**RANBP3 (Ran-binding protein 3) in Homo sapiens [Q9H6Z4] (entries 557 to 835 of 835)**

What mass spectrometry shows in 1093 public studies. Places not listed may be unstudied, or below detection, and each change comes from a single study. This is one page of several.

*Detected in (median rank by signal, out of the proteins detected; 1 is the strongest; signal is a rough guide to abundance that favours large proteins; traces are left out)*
- exocrine pancreas: rank 2700 of 5800 (2 studies, 2300 to 3000)
- hepatocyte-like cells: rank 2000 of 3300 (1 study)
- NCH82 cells: rank 1800 of 2600 (1 study)
- HPAF-II cells: rank 2200 of 3800 (2 studies, 1900 to 2500)
- liver: rank 2500 of 5000 (12 studies, middle half 1900 to 2800)
- BeWo b30 cells: rank 2200 of 4000 (1 study)
- colon goblet cells: rank 2900 of 6800 (1 study)
- CD8+ T cell clones: rank 1900 of 2800 (1 study)
- H226 cells: rank 2000 of 3100 (1 study)
- primary hepatocytes: rank 2600 of 5400 (2 studies, 2500 to 2700)
- Huh7 cells (Homo sapiens with SARS coronavirus): rank 2900 of 6500 (1 study)
- vertebra bone marrow: rank 2600 of 5400 (1 study)
- THP-1 macrophages (Homo sapiens with Vaccinia virus): rank 3000 of 7200 (1 study)
- astrocytes (Homo sapiens with Human immunodeficiency virus 1 with Severe acute respiratory syndrome coronavirus 2): rank 2700 of 5600 (1 study)
- gastric cancer cell lines: rank 3100 of 7500 (1 study)
- hippocampus: rank 2300 of 4100 (1 study)
- organotypic epidermis: rank 2900 of 6700 (1 study)
- HCC1937 cells: rank 2300 of 4100 (1 study)
- RERF-LC-KJ cells: rank 2000 of 3300 (1 study)
- myoblasts: rank 2100 of 3400 (1 study)
- pheochromocytoma cells: rank 2200 of 3600 (1 study)
- teratoma: rank 2100 of 3400 (1 study)
- placenta barrier model: rank 3000 of 7000 (1 study)
- right atrium: rank 2600 of 5200 (2 studies, 2500 to 2700)
- motor cortex: rank 2000 of 3000 (1 study)
- differentiated neural progenitor cells: rank 2800 of 5900 (1 study)
- blood neutrophils: rank 2400 of 4300 (5 studies, 1700 to 2700)
- HaCaT cells (Homo sapiens with Human alphaherpesvirus 1): rank 2800 of 5800 (1 study)
- MDA-MB-415 cells: rank 2300 of 4000 (1 study)
- bone marrow mesenchymal progenitor cells: rank 2100 of 3500 (1 study)
- TIG-3 cells: rank 3000 of 6700 (1 study)
- NCI-H1568 cells: rank 3100 of 7200 (1 study)
- bone marrow mesenchymal stromal cells: rank 2500 of 4800 (2 studies, 2200 to 2800)
- Patu-T cells: rank 1900 of 2800 (1 study)
- kidney tubules: rank 2600 of 5000 (1 study)
- brain: rank 2800 of 5700 (2 studies, 2500 to 3100)
- foreskin fibroblasts: rank 2000 of 3000 (3 studies, 1400 to 2700)
- pelvis: rank 2700 of 5400 (1 study)
- left ventricle myocardium: rank 2000 of 2800 (1 study)
- olfactory bulb: rank 2100 of 3300 (1 study)
- NB4 cells: rank 2600 of 4900 (2 studies, 2400 to 2800)
- ERα-CALUX cells: rank 2600 of 4700 (1 study)
- SCC-25 cells: rank 2100 of 3300 (1 study)
- 451Lu cells: rank 2300 of 4000 (1 study)
- Calu-3 cells: rank 3200 of 7400 (2 studies, 3100 to 3400)
- MCF7 and T47D cells: rank 3200 of 7400 (1 study)
- CHME3 cells: rank 2300 of 3800 (1 study)
- myoblasts (Homo sapiens with Zika virus): rank 2200 of 3300 (1 study)
- NCI-H838 cells: rank 2100 of 3100 (1 study)
- Capan-2 cells: rank 2600 of 4900 (1 study)
- H4 cells: rank 2700 of 5100 (1 study)
- RH36 cells: rank 2500 of 4300 (1 study)
- macrophages: rank 2400 of 3900 (1 study)
- H4 neuroglioma cells: rank 2200 of 3500 (1 study)
- ACHN cells: rank 2200 of 3400 (1 study)
- astrocytes (Homo sapiens with Severe acute respiratory syndrome coronavirus 2): rank 2800 of 5600 (1 study)
- cardiac fibroblasts: rank 2400 of 3900 (1 study)
- SW480 and SW620 cells: rank 2300 of 3700 (1 study)
- HSMM-C3 cells: rank 2400 of 4100 (1 study)
- enteroids: rank 3000 of 6300 (1 study)
- kidney cortex: rank 3000 of 6200 (1 study)
- SET-2 cells: rank 3000 of 5900 (1 study)
- aortic smooth muscle cells: rank 2800 of 5300 (1 study)
- Expi293F cells: rank 2300 of 3400 (1 study)
- iPSC-derived endothelial cells: rank 3200 of 6700 (1 study)
- imBMEP-A cells: rank 2300 of 3500 (1 study)
- differentiated neurons: rank 2200 of 3200 (1 study)
- left atrium: rank 2800 of 5300 (1 study)
- coronary artery smooth muscle cells: rank 2300 of 3600 (2 studies, 2300 to 2400)
- OV81.2 cells: rank 3300 of 7200 (1 study)
- PSN1 cells: rank 3700 of 8900 (1 study)
- QH cells: rank 2300 of 3500 (1 study)
- hematopoietic stem cells: rank 2300 of 3500 (1 study)
- blastocyst: rank 3000 of 5800 (1 study)
- ileum: rank 2400 of 3500 (1 study)
- AML cells: rank 3000 of 5800 (4 studies, 1200 to 4300)
- oral squamous cell carcinoma: rank 2700 of 4600 (1 study)
- jejunal mucosa: rank 3200 of 6400 (1 study)
- iPSC-derived macrophages: rank 3400 of 7200 (2 studies, 2000 to 4800)
- kidney: rank 2700 of 4500 (3 studies, 2500 to 2800)
- jejunal enterocytes: rank 3200 of 6200 (1 study)
- SK-HEP-1 cells: rank 2400 of 3600 (1 study)
- 143B cells: rank 2700 of 4500 (1 study)
- intermediate monocytes: rank 2600 of 4100 (1 study)
- hepatocytes: rank 3000 of 5100 (3 studies, 2900 to 3500)
- prefrontal cortex: rank 3900 of 8500 (1 study)
- hepatic stellate cells: rank 3400 of 6400 (1 study)
- skin organoid epidermis: rank 3600 of 7100 (1 study)
- intestinal organoid monolayers (Homo sapiens with microbial community): rank 3400 of 6300 (1 study)
- colorectal adenoma: rank 3100 of 5200 (2 studies, 3100 to 3200)
- pancreatic stroma: rank 3300 of 5300 (1 study)
- HEL cells: rank 3400 of 5500 (1 study)
- high-grade glioma: rank 3200 of 4600 (1 study)
- sperm: rank 4000 of 6800 (2 studies, 2800 to 5200)
- vertebra: rank 3700 of 5700 (1 study)
- liver spheroids: rank 3900 of 5900 (1 study)
- intestinal epithelial cell monolayers: rank 3800 of 5500 (1 study)
- valve interstitial cells: rank 4400 of 7600 (1 study)
- white matter: rank 4700 of 6900 (1 study)
- D283 Med cells: rank 5700 of 9600 (1 study)

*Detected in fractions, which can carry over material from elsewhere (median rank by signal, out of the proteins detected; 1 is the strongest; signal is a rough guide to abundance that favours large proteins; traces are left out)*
- HEK293T cells, gel filtration complex fractions: rank 250 of 1500 (1 study)
- LS1034 cells, culture medium: rank 700 of 5700 (1 study)
- Huh7 cells, cytoplasm: rank 780 of 5700 (1 study)
- HBEC34-KT cells, culture medium: rank 770 of 5000 (1 study)
- WI-26 fibroblasts, culture medium: rank 490 of 2000 (1 study)
- KG-1a cells, SMA-resistant membranes: rank 580 of 2700 (1 study)
- hippocampus, lysis buffer extract: rank 820 of 4300 (1 study)
- HEK293 cells, cytosol: rank 760 of 3500 (1 study)
- SU-DHL-5 cells, chromatin: rank 750 of 3400 (1 study)
- retina, RIPA buffer extract: rank 880 of 4600 (1 study)
- fibroblasts, cytosol: rank 1100 of 6100 (1 study)
- fibroblasts, cytosol (Homo sapiens with Murine respirovirus): rank 1100 of 5900 (1 study)
- HEK293F cells, cytosol: rank 750 of 2900 (1 study)
- retina, lysis buffer extract: rank 950 of 4400 (1 study)
- HEK293 cells, nucleoplasm: rank 870 of 3400 (1 study)
- HCT116 cells, cytoplasm: rank 810 of 2700 (1 study)
- IMR-90 cells, soluble fraction: rank 1400 of 7100 (1 study)
- engineered vascular tissue, soluble extract: rank 1500 of 8100 (1 study)
- engineered vascular tissue, ECM-enriched extract (guanidine): rank 1500 of 7800 (1 study)
- fibroblasts, nucleus: rank 1500 of 6600 (1 study)
- rhabdomyosarcoma cells, membranes: rank 1300 of 4500 (1 study)
- HEK293 cells, soluble fraction: rank 1300 of 4300 (1 study)
- BLaER1 cells, chromatin: rank 1400 of 4800 (1 study)
- fibroblasts, nucleus (Homo sapiens with Murine respirovirus): rank 1800 of 6600 (1 study)

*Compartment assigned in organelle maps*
- cytosol: U2OS cells, Flp-In 293 cells, HEK293 cells, iPSC-CMs, CFBE41o- cells, A549 cells
- nucleus: NCI-H1568 cells, NCI-H1975 cells, NCI-H2009 cells, SGBS preadipocytes
- nucleosol: HCC827 cells, MCF7 cells, NCI-H322 cells

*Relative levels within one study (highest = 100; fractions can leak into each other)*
- HCC1187 cells 100, HCC1569 cells 73, SK-BR-3 cells 59, HCC1937 cells 57, down to MCF7 cells 41
- RKO cells 100, induced pluripotent stem cells 68, HT-29 cells 48
- UT-7 cells 100, KG-1a cells 91, OCI-AML5 cells 90, EOL-1 cells 78, down to SET-2 cells 30
- SK-MEL-1 cells 100, A375 cells 90, G-361 cells 66, RPMI-7951 cells 64, down to SK-MEL-3 cells 46
- COG-LL-394h cells 100, DND-41 cells 81, Kasumi-9 cells 79, COG-LL-332h cells 78, down to 380 cells 44
- TT cells 100, COR-L24 cells 57, SU.86.86 cells 56, KYSE-270 cells 47
- Hep3B cells 100, HepG2 cells 76, Huh7 cells 66, SNU-182 cells 50, down to HuH-6 cells 37
- LPS141 cells 100, SK-MEL-147 cells 84, NCI-H1975 cells 83, Jurkat cells 74, down to MCF7 cells 36
- MIA PaCa-2 cells 100, SW1990 cells 81, AsPC-1 cells 47, PANC-1 cells 47, down to Panc 10.05 cells 21
- Hep3B cells 100, HepG2 cells 76, Huh7 cells 66, SNU-182 cells 50, down to Huh-6 cells 37
- SK-OV-3 cells 100, A2780 cells 69, IGROV1 cells 62, ES-2 cells 43, down to CaOV3 cells 28
- fractions of neural stem cells: cytosol 100, whole 85, nucleus 13
- fractions of HEK293T cells: whole 100, microsomes 61, REEP5-positive ER membrane vesicles 51
- fractions of MDA-MB-231 cells: large extracellular vesicles 100, small extracellular vesicles 24, blebbisomes 12, motile vesicles 11

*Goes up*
- chromatin fraction of human BLaER1 cells; 24 h after induction vs uninduced, both DMSO vehicle: 1.6x (n=3)
- engineered cardiac microtissues from human embryonic stem cell-derived cardiomyocytes and fibroblasts; hESC-macrophage engraftment vs no macrophages, day 14: 1.7x (n=9)
- human neocortex-derived neuroepithelial stem cell cultures; 90 days of differentiation vs undifferentiated stem cells: 2.6x (n=3)
- immortalized human KM155C25 skeletal muscle satellite cells; differentiation day 3 (72 h) vs proliferating myoblasts (day -1): 1.4x (n=3)
- immortalized human KM155C25 skeletal muscle satellite cells; differentiation day 4 (96 h) vs proliferating myoblasts (day -1): 1.3x (n=3)
- liver tissue from patients with hepatocellular carcinoma; hepatocellular carcinoma tumor vs adjacent non-tumor tissue: 1.6x (n=124)
- formalin-fixed paraffin-embedded liver tissue from patients with hepatocellular carcinoma; lymphocyte-rich hepatocellular carcinoma vs adjacent normal tissue: 1.6x (n=13)
- human MM.1S multiple myeloma cells; E14 (1 µM, 18 h) vs DMSO: 4.7x (n=4)
- human NB4 promyelocytic leukemia cells differentiated with ATRA for 7 days; SKAP2 knockout vs wild type: 2.6x (n=3)
- formalin-fixed paraffin-embedded pancreas tissue from people; pancreatoblastoma vs normal: 1.5x (n=9)
- human PaTu-8902 pancreatic cancer cells; 5 uM brequinar (7 days) vs DMSO: 1.8x (n=3)
- human RD embryonal rhabdomyosarcoma cells; STAU1 knockdown vs control: 1.6x (n=3)
- FFPE salivary gland tissue from patients; salivary duct carcinoma vs non-tumoral tissue: 4.3x (n=3)
- post-mortem middle temporal lobe grey matter from human donors; early-onset Alzheimer's disease vs age-matched cognitively unimpaired younger controls: 1.8x (n=11)
- culture supernatant of human THP-1 cells; TNF plus cycloheximide (24 h) vs before treatment: 2.7x (n=4)

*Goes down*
- human 1BR3-hTERT immortalized fibroblasts; 6 Gy irradiation (48 h) vs untreated, in PBRM1 knockout cells: 1.3x (n=2)
- human 22Rv1 prostate cancer cells; PeS-9 (4 µM, 4 h) vs DMSO vehicle: 1.5x (n=3)
- primary B cells isolated from human peripheral blood and cultured; EBV infection (4 days) vs uninfected: 1.4x (n=3)
- primary B cells isolated from human peripheral blood and cultured; EBV infection (7 days) vs uninfected: 1.3x (n=3)
- primary B cells isolated from human peripheral blood and cultured; EBV infection (14 days) vs uninfected: 1.3x (n=3)
- human bone marrow-derived mesenchymal stromal cells expanded in culture; adipogenic differentiation (14 days) vs undifferentiated: 3.4x (n=5)
- 10-week cortical organoids differentiated from human induced pluripotent stem cells vs human induced pluripotent stem cells (UCLiOO017-A-1 line); cortical organoids (IDMA medium) vs undifferentiated iPSCs: 1.7x (n=3)
- 10-week cortical organoids differentiated from human induced pluripotent stem cells vs human induced pluripotent stem cells (UCLiOO017-A-1 line); cortical organoids (BrainPhys medium) vs undifferentiated iPSCs: 3.7x (n=3)
- microdissected parenchymal regions of pancreas from pancreatic ductal adenocarcinoma patients; neoplastic parenchyma vs histologically healthy acinar parenchyma: 1.6x (n=9)
- human HEK293T cells; MG132 vs DMSO in cysteine-free medium: 1.6x (n=4)
- human induced pluripotent stem cells undergoing hepatogenic differentiation; day 12 of hepatogenic differentiation vs day 0 undifferentiated: 1.7x (n=4)
- human induced pluripotent stem cells undergoing hepatogenic differentiation; day 12 of HC3X differentiation vs day 0 undifferentiated: 2.5x (n=4)
- human induced pluripotent stem cells undergoing hepatogenic differentiation; day 20 of HC3X differentiation vs day 0 undifferentiated: 2.9x (n=4)
- human HMC3 microglial cells; narciclasine (24 h) vs DMSO: 1.6x (n=3)
- human HMC3 microglial cells; Torin2 (24 h) vs DMSO: 1.8x (n=3)
- human HT-1080 fibrosarcoma cells; miR-940 overexpression vs control pre-miR transfection: 1.5x (n=4)
- human hTERT RPE-1 retinal pigment epithelial cells; ionizing radiation-induced senescence vs proliferating cells: 1.6x (n=4)
- day-12 induced neurons derived from human H9 embryonic stem cells; ATG12 knockout vs wild type: 1.6x (n=3)
- human iPSC-derived cells carrying doxycycline-inducible NGN2, cultured feeder-free; day 14 of neuronal induction vs undifferentiated iPSCs: 1.8x (n=3)
- human induced pluripotent stem cells 201B7 vs human dermal fibroblasts HDF1388 in culture; iPSC 201B7 vs parental dermal fibroblasts: 17x (n=3)
- human KOLF2.1J iPSCs differentiated into neurons in culture; day 7 of neuronal differentiation vs undifferentiated iPSCs: 1.6x (n=5)
- human KOLF2.1J iPSCs differentiated into neurons in culture; day 14 of neuronal differentiation vs undifferentiated iPSCs: 1.6x (n=5)
- human KOLF2.1J iPSCs differentiated into neurons in culture; day 21 of neuronal differentiation vs undifferentiated iPSCs: 1.9x (n=5)
- human KOLF2.1J iPSCs differentiated into neurons in culture; day 28 of neuronal differentiation vs undifferentiated iPSCs: 2.5x (n=5)
- human NGN3-inducible iPSC-derived neurons (NGN3m line) differentiated in culture; day 5 vs day 0 of doxycycline-induced NGN3 differentiation: 2.3x (n=3)
- human NGN3-inducible iPSC-derived neurons (NGN3m line) differentiated in culture; day 5 vs day 3 of doxycycline-induced NGN3 differentiation: 2.6x (n=3)
- human Ff-I01 iPSCs differentiated into hepatocyte-like cells in 2D culture; day 7 of differentiation vs day 0 iPSCs: 1.7x (n=3)
- human Ff-I01 iPSCs differentiated into hepatocyte-like cells in 2D culture; day 9 of differentiation vs day 0 iPSCs: 1.7x (n=3)
- human Ff-I01 iPSCs differentiated into hepatocyte-like cells in 2D culture; day 11 of differentiation vs day 0 iPSCs: 1.9x (n=3)
- human Ff-I01 iPSCs differentiated into hepatocyte-like cells in 2D culture; day 13 of differentiation vs day 0 iPSCs: 2.2x (n=3); this study has 2 more such comparisons
- human jejunal enteroids derived from adult stem cells; apical-out suspension culture vs Matrigel culture, both in differentiation medium for 6 days: 1.6x (n=4)
- mitochondria isolated from human MCF-7 cells; ruxolitinib vs untreated, both in hypoxia (1% O2): 2.7x
- human MDA-MB-231 breast cancer cells; palbociclib (7 days) vs DMSO, in serum-containing medium: 1.7x (n=2)
- human MDA-MB-231 breast cancer cells; palbociclib (7 days) vs DMSO, serum-free medium for the last 24 h: 1.6x (n=3)
- primary human myotubes differentiated in culture from skeletal muscle myoblasts in serum-free medium; day 10 vs day 1 of differentiation, with IGF1: 1.6x (n=4)
- human SH-SY5Y neuroblastoma cells; retinoic acid in 10% FBS for 6 days vs undifferentiated: 1.8x (n=3)
- full-thickness skin biopsies from leg wounds of healthy older adults; 2 days after wounding vs 1 day after wounding: 1.4x (n=14)
- human THP-1 cells; Semliki Forest virus infection vs mock: 1.9x (n=4)

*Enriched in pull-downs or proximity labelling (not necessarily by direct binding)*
- streptavidin pull-downs from human HEK-293 cells expressing AP-ubiquitin and BirA constructs; BirA-RAD18 vs BirA control, both UV-exposed with biotin: 2.1x (n=3)
- streptavidin pull-downs of biotinylated proteins from live human HEK293T cells expressing APEX2 constructs; APEX2-lamin A fusion vs free APEX2: 3.6x (n=4)
- anti-FLAG pull-downs from human HEK293T cells; NUDT5-3xFlag pull-down vs untagged control pull-down: 2.3x (n=3, technical repeats)
- streptavidin pull-downs from human NB4 promyelocytic leukemia cells differentiated with ATRA for 7 days; BirA-KINDLIN3 vs wild type, both with biotin: quantified only in BirA-KINDLIN3 + biotin (n=3)
- RIME pull-downs from human OCI-Ly7 lymphoma cells; anti-PCGF6 pull-down vs rabbit IgG, DMSO-treated cells: quantified only in PCGF6 DMSO (n=4)
- streptavidin pull-downs from human U2OS Flp-In T-REx cells expressing TurboID fusions, induced with tetracycline for 24 h; TurboID-TAp53β pull-down vs TurboID alone: quantified only in TAp53β (n=3)
- streptavidin pull-downs from human U2OS Flp-In T-REx cells expressing TurboID fusions, induced with tetracycline for 24 h; TurboID-Δ40p53α pull-down vs TurboID alone: quantified only in Δ40p53α (n=3)

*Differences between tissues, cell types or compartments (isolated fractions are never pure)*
- Homo sapiens; embryonal carcinoma cells vs foreskin fibroblasts: 2.1x higher (n=3)
- Homo sapiens; primary adipocytes vs stromal vascular fraction: 1.8x lower (n=7)
- cortical brain tissue of healthy adult humans; isolated cerebral vessels vs bulk cortical tissue: 3.1x lower (n=4)
- Homo sapiens cultured cells; nucleus vs cytoplasm in mock-infected cells: 27x lower (n=4)
- Homo sapiens; foreskin fibroblasts vs H9 embryonic stem cells: 1.3x lower (n=3)
- Homo sapiens; foreskin fibroblasts vs HS980 embryonic stem cells: 1.3x lower (n=3)
- Homo sapiens HEK293F cells; nuclear fraction vs cytoplasmic fraction: 1.5x lower (n=4)
- human HEK293T cells expressing cleavable epitope-tagged REEP5; microsomes vs cell lysate: 1.7x lower (n=3)
- human HEK293T cells expressing cleavable epitope-tagged SEC61b; microsomes vs cell lysate: 1.6x lower (n=3)
- Homo sapiens; HepG2 cells vs PH5CH hepatocytes: 1.8x higher (n=3)
- Homo sapiens; HT-29 cells vs iPSCs: 1.4x lower (n=3)
- extracellular vesicles from conditioned medium of human Jurkat cells; 100,000 g pellet vs 10,000 g pellet: 1.8x lower (n=3)
- Homo sapiens; liver sinusoidal endothelial cells vs hepatocytes: 4.3x higher (n=3)
- human neural stem cells; nucleus vs whole cell input: 6.4x lower (n=4)
- human neural stem cells; nucleus vs cytosol: 7.5x lower (n=4)
- Homo sapiens; RKO cells vs iPSCs: 1.5x higher (n=3)
- Homo sapiens; skull vs pelvis: 1.6x lower (n=15)
- Homo sapiens; whole adipose tissue vs stromal vascular fraction: 1.6x lower (n=7)

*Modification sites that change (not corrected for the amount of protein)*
- S100 phosphorylation (Q9H6Z4): human retinal pigment epithelial cells; USP7 inhibitor (2 h) vs untreated: 1.6x lower (n=3)
- S100 phosphorylation (Q9H6Z4): human retinal pigment epithelial cells; USP7 inhibitor (4 h) vs untreated: 2.2x lower (n=2)
- S100 phosphorylation (Q9H6Z4): human retinal pigment epithelial cells; okadaic acid vs untreated: 1.4x lower (n=3)
- S100 phosphorylation (Q9H6Z4): human RPE1 epithelial cells; DYRK1B-SFB overexpression (doxycycline, 36 h) vs DYRK1B control line: 1.4x lower (n=2)
- S101 phosphorylation (Q9H6Z4): human 5637 bladder cancer cells; hypoxia and glucose deprivation vs normoxia and glucose-replete: 1.5x higher (n=3)
- S101 phosphorylation (Q9H6Z4): human retinal pigment epithelial cells; USP7 inhibitor (2 h) vs untreated: 1.3x lower (n=3)
- S101 phosphorylation (Q9H6Z4): human retinal pigment epithelial cells; USP7 inhibitor (4 h) vs untreated: 1.9x lower (n=2)
- S101 phosphorylation (Q9H6Z4): human retinal pigment epithelial cells; okadaic acid vs untreated: 1.4x lower (n=3)
- S101 phosphorylation (Q9H6Z4): human SW837 colorectal cancer cells; MRTX1257 (72 h) vs DMSO: 4.9x higher (n=4)
- S108 phosphorylation (Q9H6Z4): human HCT116 cells; Salmonella infection (30 min) vs uninfected: 2.2x lower (n=3)
- S108 phosphorylation (Q9H6Z4): human HMEC-1 microvascular endothelial cells; calcium ionophore-derived EVs (30 min) vs PBS: 1.7x lower (n=3)
- S108 phosphorylation (Q9H6Z4): human MM.1S multiple myeloma cells; z-VAD-FMK added to carfilzomib vs carfilzomib alone: 2.3x higher (n=3)
- S108 phosphorylation (Q9H6Z4): human retinal pigment epithelial cells; USP7 inhibitor (2 h) vs untreated: 1.6x lower (n=3)
- S108 phosphorylation (Q9H6Z4): human retinal pigment epithelial cells; USP7 inhibitor (4 h) vs untreated: 2.3x lower (n=2)
- S108 phosphorylation (Q9H6Z4): human retinal pigment epithelial cells; okadaic acid vs untreated: 1.5x lower (n=3)
- S108 phosphorylation (Q9H6Z4): human RPE-1 retinal pigment epithelial cells; kinase-dead DYRK1A(K188R)-SFB vs wild-type DYRK1A-SFB overexpression: 2.2x higher (n=4)
- S108 phosphorylation (Q9H6Z4): human SW837 colorectal cancer cells; MRTX1257 (72 h) vs DMSO: 2.1x higher (n=4)
- S126 phosphorylation (Q9H6Z4): human BL-2 Burkitt lymphoma cells; 30 min anti-IgM stimulation vs unstimulated, both with DMSO solvent: 1.3x higher (n=2)
- S126 phosphorylation (Q9H6Z4): human cardiac myocytes (HCM) in culture; 10% serum (10 min) vs untreated: 3.5x higher (n=4)
- S126 phosphorylation (Q9H6Z4): human HEK293 cells; MK2206 Akt inhibitor vs DMSO, both with IGF1: 1.9x lower (n=3)
- S126 phosphorylation (Q9H6Z4): human HepG2 cells; 10% serum (10 min) vs untreated: 3.9x higher (n=4)
- S126 phosphorylation (Q9H6Z4): human RPE-1 retinal pigment epithelial cells; DYRK1A(WT)-SFB overexpression vs parental: 1.5x lower (n=4)
- S126 phosphorylation (Q9H6Z4): human RPE-1 retinal pigment epithelial cells; kinase-dead DYRK1A(K188R)-SFB vs wild-type DYRK1A-SFB overexpression: 1.6x higher (n=4)
- S126 phosphorylation (Q9H6Z4): human skin-derived mast cells cultured from skin; SCF (8 min) vs untreated: 2.7x higher (n=3)
- S126 phosphorylation (Q9H6Z4): human skin-derived mast cells cultured from skin; SCF (30 min) vs untreated: 2.9x higher (n=3)
- S126 phosphorylation (Q9H6Z4): human skin-derived mast cells cultured from foreskin tissue; SCF (8 min) vs untreated: 2.7x higher (n=3)
- S126 phosphorylation (Q9H6Z4): human skin-derived mast cells cultured from foreskin tissue; SCF (30 min) vs untreated: 2.9x higher (n=3)
- S126 phosphorylation (Q9H6Z4): human pluripotent stem cells differentiating into cerebral organoids; 4 days vs 0 min of differentiation: 1.7x higher (n=4)
- S126 phosphorylation (Q9H6Z4): human pluripotent stem cells differentiating into cerebral organoids; 8 days vs 0 min of differentiation: 2x higher (n=4)
- S156 phosphorylation (Q9H6Z4): human ML-1 cells; 10% serum (10 min) vs untreated: 6.3x higher (n=4)
- S211 phosphorylation (Q9H6Z4): human HMEC-1 microvascular endothelial cells; cardiac progenitor cell EVs (30 min) vs PBS: 3.8x higher (n=3)
- S211 phosphorylation (Q9H6Z4): human SW837 colorectal cancer cells; MRTX1257 (24 h) vs DMSO: 1.4x higher (n=4)
- S219 phosphorylation (Q9H6Z4): human BL-2 Burkitt lymphoma cells; 30 min anti-IgM stimulation vs unstimulated, both with DMSO solvent: 1.5x higher (n=2)
- S221 phosphorylation (Q9H6Z4): human BL-2 Burkitt lymphoma cells; 30 min anti-IgM stimulation vs unstimulated, both with DMSO solvent: 1.5x higher (n=2)
- S244 phosphorylation (Q9H6Z4): human OVCAR5 ovarian cancer cells; cisplatin for 24 h vs untreated, V5 control cells: quantified only in V5 cisplatin 24h (n=4)
- S27 phosphorylation (Q9H6Z4): human RPE-1 retinal pigment epithelial cells; kinase-dead DYRK1A(K188R)-SFB vs wild-type DYRK1A-SFB overexpression: 1.4x higher (n=4)
- S333 phosphorylation (Q9H6Z4): human BT-474 cells; 10% serum (10 min) vs untreated: 3.5x lower (n=4)
- S333 phosphorylation (Q9H6Z4): human cardiac myocytes (HCM) in culture; 10% serum (10 min) vs untreated: 3.2x lower (n=4)
- S333 phosphorylation (Q9H6Z4): human DLD-1 cells; 10% serum (10 min) vs untreated: 6x lower (n=4)
- S333 phosphorylation (Q9H6Z4): human HaCaT cells; 10% serum (10 min) vs untreated: 3.2x lower (n=4)
- S333 phosphorylation (Q9H6Z4): human ML-1 cells; 10% serum (10 min) vs untreated: 3.6x lower (n=4)
- S333 phosphorylation (Q9H6Z4): human PANC-1 pancreatic carcinoma cells; vvDD-IL2 vaccinia virus infection vs mock: 1.4x lower (n=4)
- S333 phosphorylation (Q9H6Z4): human retinal pigment epithelial cells; okadaic acid vs untreated: 1.6x lower (n=3)
- S333 phosphorylation (Q9H6Z4): human skin-derived mast cells cultured from skin; SCF (8 min) vs untreated: 2x lower (n=3)
- S333 phosphorylation (Q9H6Z4): human skin-derived mast cells cultured from skin; SCF (30 min) vs untreated: 2.2x lower (n=3)
- S333 phosphorylation (Q9H6Z4): human skin-derived mast cells cultured from foreskin tissue; SCF (8 min) vs untreated: 2x lower (n=3)
- S333 phosphorylation (Q9H6Z4): human skin-derived mast cells cultured from foreskin tissue; SCF (30 min) vs untreated: 2.2x lower (n=3)
- S35 phosphorylation (Q9H6Z4): human RPE-1 retinal pigment epithelial cells; DYRK1A(WT)-SFB overexpression vs parental: 1.6x lower (n=4)
- S35 phosphorylation (Q9H6Z4): human RPE-1 retinal pigment epithelial cells; kinase-dead DYRK1A(K188R)-SFB vs wild-type DYRK1A-SFB overexpression: 2.4x higher (n=4)
- S353 phosphorylation (Q9H6Z4): human 5637 bladder cancer cells; hypoxia and glucose deprivation vs normoxia and glucose-replete: 2x higher (n=3)
- S353 phosphorylation (Q9H6Z4): human OVCAR5 ovarian cancer cells; cisplatin for 24 h vs untreated, V5-CT45 cells: 2.5x higher (n=4)
- S359 phosphorylation (Q9H6Z4): human MIA PaCa-2 pancreatic cancer cells; MRTX1257 (24 h) vs DMSO: 2.3x higher (n=4)
- S539 phosphorylation (Q9H6Z4): differentiated human SGBS adipocytes at day 12 vs human SGBS preadipocytes; differentiated adipocytes (solvent) vs preadipocytes: 24x lower (n=4)
- T363 phosphorylation (Q9H6Z4): human BL-2 Burkitt lymphoma cells; 30 min anti-IgM stimulation vs unstimulated, both with DMSO solvent: 1.4x lower (n=2)
- T363 phosphorylation (Q9H6Z4): human NCI-H358 lung cancer cells; MRTX1257 (24 h) vs DMSO: 2.4x lower (n=4)
- T363 phosphorylation (Q9H6Z4): human pluripotent stem cells differentiating into cerebral organoids; 8 days vs 0 min of differentiation: 1.5x lower (n=4)
- T75 phosphorylation (Q9H6Z4): human MIA PaCa-2 cells; 10% serum (10 min) vs untreated: 2.3x lower (n=4)
- Y115 phosphorylation (Q9H6Z4): human retinal pigment epithelial cells; USP7 inhibitor (2 h) vs untreated: 1.6x lower (n=3)
- Y115 phosphorylation (Q9H6Z4): human retinal pigment epithelial cells; USP7 inhibitor (4 h) vs untreated: 2.1x lower (n=2)
- Y115 phosphorylation (Q9H6Z4): human retinal pigment epithelial cells; okadaic acid vs untreated: 1.5x lower (n=3)